== A0A287VP41 (Profilin), Hordeum vulgare ==

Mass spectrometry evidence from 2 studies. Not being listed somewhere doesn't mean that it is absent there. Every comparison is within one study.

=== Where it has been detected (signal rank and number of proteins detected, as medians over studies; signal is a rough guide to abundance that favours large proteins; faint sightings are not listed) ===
- root: rank 110 of 1900 (1 study)
- shoot: rank 170 of 1800 (1 study)
- root tip: rank 1500 of 3900 (1 study)